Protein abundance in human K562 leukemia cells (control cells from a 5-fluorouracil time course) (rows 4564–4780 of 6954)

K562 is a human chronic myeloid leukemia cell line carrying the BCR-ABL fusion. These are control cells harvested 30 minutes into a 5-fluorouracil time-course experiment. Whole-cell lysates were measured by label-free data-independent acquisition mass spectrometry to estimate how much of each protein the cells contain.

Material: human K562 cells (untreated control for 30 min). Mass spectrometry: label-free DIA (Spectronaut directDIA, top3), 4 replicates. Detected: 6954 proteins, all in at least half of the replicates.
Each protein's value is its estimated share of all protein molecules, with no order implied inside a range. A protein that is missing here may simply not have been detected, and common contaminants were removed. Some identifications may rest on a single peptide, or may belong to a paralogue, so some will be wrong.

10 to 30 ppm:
ABHD12 – Lysophosphatidylserine lipase ABHD12
ABLIM1 – Actin-binding LIM protein 1
AKAP11 – A-kinase anchor protein 11
AKAP17A – A-kinase anchor protein 17A
ALG2 – Alpha-1,3/1,6-mannosyltransferase ALG2
AMZ2 – Archaemetzincin-2
ANLN – Anillin
ARHGAP35 – Rho GTPase-activating protein 35
ARPC3 – Actin-related protein 2/3 complex subunit 3
ATF7IP – Activating transcription factor 7-interacting protein 1
ATG16L1 – Autophagy-related protein 16-1
ATG2B – Autophagy-related protein 2 homolog B
ATG7 – Ubiquitin-like modifier-activating enzyme ATG7
ATP5IF1 – ATPase inhibitor, mitochondrial
BAG4 – BAG family molecular chaperone regulator 4
BCL2L12 – Bcl-2-like protein 12
BLM – RecQ-like DNA helicase BLM
BRD8 – Bromodomain-containing protein 8
BUB1B – Mitotic checkpoint serine/threonine-protein kinase BUB1 beta
CACTIN – Splicing factor Cactin
CD46 – Membrane cofactor protein
CD99 – CD99 antigen
CDK13 – Cyclin-dependent kinase 13
CEP192 – Centrosomal protein of 192 kDa
CEP85 – Centrosomal protein of 85 kDa
CHD2 – Chromodomain-helicase-DNA-binding protein 2
CIB1 – Calcium and integrin-binding protein 1
CINP – Cyclin-dependent kinase 2-interacting protein
CLK2 – Dual specificity protein kinase CLK2
CMC4 – Cx9C motif-containing protein 4
CNOT8 – CCR4-NOT transcription complex subunit 8
COMMD3 – COMM domain-containing protein 3
COQ5 – 2-methoxy-6-polyprenyl-1,4-benzoquinol methylase, mitochondrial
COX11 – Cytochrome c oxidase assembly protein COX11, mitochondrial
COX16 – Cytochrome c oxidase assembly protein COX16 homolog, mitochondrial
CRAT – Carnitine O-acetyltransferase
CREG1 – Protein CREG1
CRELD2 – Protein disulfide isomerase CRELD2
CTBS – Di-N-acetylchitobiase
CTDP1 – RNA polymerase II subunit A C-terminal domain phosphatase
CWF19L2 – CWF19-like protein 2
CYB561 – Transmembrane ascorbate-dependent reductase CYB561
DCP1A – mRNA-decapping enzyme 1A
DENND10 – DENN domain-containing protein 10
DESI1 – Desumoylating isopeptidase 1
DMXL2 – DmX-like protein 2
DNAJC21 – DnaJ homolog subfamily C member 21
DNMT3B – DNA (cytosine-5)-methyltransferase 3B
DOCK6 – Dedicator of cytokinesis protein 6
DPAGT1 – UDP-N-acetylglucosamine--dolichyl-phosphate N-acetylglucosaminephosphotransferase
DPY19L4 – Probable C-mannosyltransferase DPY19L4
DSN1 – Kinetochore-associated protein DSN1 homolog
EEIG2 – EEIG family member 2
EHMT1 – Histone-lysine N-methyltransferase EHMT1
EPM2AIP1 – EPM2A-interacting protein 1
ERAL1 – GTPase Era, mitochondrial
ERG28 – Ergosterol biosynthetic protein 28 homolog
FAM98C – Protein FAM98C
FASTKD5 – FAST kinase domain-containing protein 5, mitochondrial
FBXL12 – F-box/LRR-repeat protein 12
FBXO9 – F-box only protein 9
FBXW9 – F-box/WD repeat-containing protein 9
FLCN – Folliculin
FPGT – Fucose-1-phosphate guanylyltransferase
GATB – Glutamyl-tRNA(Gln) amidotransferase subunit B, mitochondrial
GET1 – Guided entry of tail-anchored proteins factor 1
GGA1 – ADP-ribosylation factor-binding protein GGA1
GLIPR1 – Glioma pathogenesis-related protein 1
GOLGA4 – Golgin subfamily A member 4
GPATCH11 – G patch domain-containing protein 11
GSTZ1 – Maleylacetoacetate isomerase
GTPBP2 – GTP-binding protein 2
GTPBP8 – GTP-binding protein 8
HAUS8 – HAUS augmin-like complex subunit 8
HDGFL3 – Hepatoma-derived growth factor-related protein 3
HDHD2 – Haloacid dehalogenase-like hydrolase domain-containing protein 2
HEATR5B – HEAT repeat-containing protein 5B
HERC4 – Probable E3 ubiquitin-protein ligase HERC4
HIGD2A – HIG1 domain family member 2A, mitochondrial
HIRIP3 – HIRA-interacting protein 3
HMCES – Abasic site processing protein HMCES
HMG20B – SWI/SNF-related matrix-associated actin-dependent regulator of chromatin subfamily E member 1-related
HSD17B7 – 3-keto-steroid reductase/17-beta-hydroxysteroid dehydrogenase 7
HTT – Huntingtin
IGSF8 – Immunoglobulin superfamily member 8
INPP4A – Inositol polyphosphate-4-phosphatase type I A
INTS9 – Integrator complex subunit 9
IPO13 – Importin-13
IVNS1ABP – Influenza virus NS1A-binding protein
KATNA1 – Katanin p60 ATPase-containing subunit A1
KBTBD2 – Kelch repeat and BTB domain-containing protein 2
KDM4B – Lysine-specific demethylase 4B
KIF1C – Kinesin-like protein KIF1C
KLHL36 – Kelch-like protein 36
KMT2A – Histone-lysine N-methyltransferase 2A
LEPROTL1 – Leptin receptor overlapping transcript-like 1
LLGL1 – Lethal(2) giant larvae protein homolog 1
LMBR1L/LMBR1 – Protein LMBR1L
LMF2 – Lipase maturation factor 2
LRRC42 – Leucine-rich repeat-containing protein 42
MACC1 – Metastasis-associated in colon cancer protein 1
MAD2L1BP – MAD2L1-binding protein
MAN1A2 – Mannosyl-oligosaccharide 1,2-alpha-mannosidase IB
MCFD2 – Multiple coagulation factor deficiency protein 2
MED12 – Mediator of RNA polymerase II transcription subunit 12
MED27 – Mediator of RNA polymerase II transcription subunit 27
MELK – Maternal embryonic leucine zipper kinase
MGME1 – Mitochondrial genome maintenance exonuclease 1
MKLN1 – Muskelin
MLLT1 – Protein ENL
MMADHC – Cobalamin trafficking protein CblD
MMRN2 – Multimerin-2
MORC2 – ATPase MORC2
MRGBP – MRG/MORF4L-binding protein
MRM2 – rRNA methyltransferase 2, mitochondrial
MRPS12 – Small ribosomal subunit protein uS12m
MTMR9 – Myotubularin-related protein 9
MYO19 – Unconventional myosin-XIX
NBEAL2 – Neurobeachin-like protein 2
NDOR1 – NADPH-dependent diflavin oxidoreductase 1
NDUFA3 – NADH dehydrogenase [ubiquinone] 1 alpha subcomplex subunit 3
NDUFA7 – NADH dehydrogenase [ubiquinone] 1 alpha subcomplex subunit 7
NDUFAF5 – Arginine-hydroxylase NDUFAF5, mitochondrial
NEDD4 – E3 ubiquitin-protein ligase NEDD4
NFKBIB – NF-kappa-B inhibitor beta
NMT2 – Glycylpeptide N-tetradecanoyltransferase 2
NSMCE3 – Non-structural maintenance of chromosomes element 3 homolog
OBSL1 – Obscurin-like protein 1
OPTN – Optineurin
ORC1 – Origin recognition complex subunit 1
PACSIN3 – Protein kinase C and casein kinase substrate in neurons protein 3
PIAS1 – E3 SUMO-protein ligase PIAS1
PIK3C2A – Phosphatidylinositol 4-phosphate 3-kinase C2 domain-containing subunit alpha
PLGRKT – Plasminogen receptor (KT)
PMF1 – Polyamine-modulated factor 1
POLG – DNA polymerase subunit gamma-1
POLR1F – DNA-directed RNA polymerase I subunit RPA43
POLR2M – DNA-directed RNA polymerase II subunit GRINL1A, isoforms 4/5
POLR3D – DNA-directed RNA polymerase III subunit RPC4
PSEN1 – Presenilin-1
PTPMT1 – Phosphatidylglycerophosphatase and protein-tyrosine phosphatase 1
R3HDM1 – R3H domain-containing protein 1
RAB29 – Ras-related protein Rab-7L1
RABEP1 – Rab GTPase-binding effector protein 1
RAC2 – Ras-related C3 botulinum toxin substrate 2
RECQL5 – ATP-dependent DNA helicase Q5
REPIN1 – DNA-binding protein REPIN1
RFESD – Rieske domain-containing protein
RILP – Rab-interacting lysosomal protein
RMC1 – Regulator of MON1-CCZ1 complex
RNASEH1 – Ribonuclease H1
ROR2 – Tyrosine-protein kinase transmembrane receptor ROR2
RPUSD2 – Pseudouridylate synthase RPUSD2
SAMD4B – Protein Smaug homolog 2
SFT2D3 – Vesicle transport protein SFT2C
SGTB – Small glutamine-rich tetratricopeptide repeat-containing protein beta
SKI – Ski oncogene
SLC12A4 – Solute carrier family 12 member 4
SLC19A1 – Reduced folate transporter
SLC39A1 – Zinc transporter ZIP1
SLC39A8 – Metal cation symporter ZIP8
SLC44A1 – Choline transporter-like protein 1
SNIP1 – Smad nuclear-interacting protein 1
SNX29P2/SNX29 – Putative protein SNX29P2
SNX8 – Sorting nexin-8
SPDL1 – Protein Spindly
SSBP4 – Single-stranded DNA-binding protein 4
STAT6 – Signal transducer and activator of transcription 6
STIM2 – Stromal interaction molecule 2
STK10 – Serine/threonine-protein kinase 10
STRN4 – Striatin-4
SUDS3 – Sin3 histone deacetylase corepressor complex component SDS3
SUMO2 – Small ubiquitin-related modifier 2
SUPT4H1 – Transcription elongation factor SPT4
SURF1 – Surfeit locus protein 1
SYF2 – Pre-mRNA-splicing factor SYF2
SYNJ2BP – Synaptojanin-2-binding protein
TAF1A – TATA box-binding protein-associated factor RNA polymerase I subunit A
TAF4 – Transcription initiation factor TFIID subunit 4
TAF6 – Transcription initiation factor TFIID subunit 6
TAF6L – TAF6-like RNA polymerase II p300/CBP-associated factor-associated factor 65 kDa subunit 6L
TAF9B – Transcription initiation factor TFIID subunit 9B
TBC1D9B – TBC1 domain family member 9B
TBPL1 – TATA box-binding protein-like 1
TEFM – Transcription elongation factor, mitochondrial
TFAP2B – Transcription factor AP-2-beta
TGFBRAP1 – Transforming growth factor-beta receptor-associated protein 1
TMEM120A – Transmembrane protein 120A
TMEM126B – Complex I assembly factor TMEM126B, mitochondrial
TMEM184C – Transmembrane protein 184C
TMOD2 – Tropomodulin-2
TOM1L1 – TOM1-like protein 1
TOMM40L – Mitochondrial import receptor subunit TOM40B
TOP3A – DNA topoisomerase 3-alpha
TRAF6 – TNF receptor-associated factor 6
TRAPPC13 – Trafficking protein particle complex subunit 13
TRAPPC14 – Trafficking protein particle complex subunit 14
TRMT11 – tRNA (guanine(10)-N(2))-methyltransferase TRMT11
TRUB1 – Pseudouridylate synthase TRUB1
TRUB2 – Pseudouridylate synthase TRUB2, mitochondrial
TSPYL5 – Testis-specific Y-encoded-like protein 5
TUBB4A – Tubulin beta-4A chain
TUT1 – Speckle targeted PIP5K1A-regulated poly(A) polymerase
TXNL4B – Thioredoxin-like protein 4B
UBAP1 – Ubiquitin-associated protein 1
UBE3D – E3 ubiquitin-protein ligase E3D
UBXN6 – UBX domain-containing protein 6
UNG – Uracil-DNA glycosylase
URI1 – Unconventional prefoldin RPB5 interactor 1
USP32 – Ubiquitin carboxyl-terminal hydrolase 32
VAPB – Vesicle-associated membrane protein-associated protein B/C
VPS39 – Vam6/Vps39-like protein
WARS2 – Tryptophan--tRNA ligase, mitochondrial
WRAP73 – WD repeat-containing protein WRAP73
XRCC4 – DNA repair protein XRCC4
ZNF787 – Zinc finger protein 787
ZWINT – Outer kinetochore KNL1 complex subunit ZWINT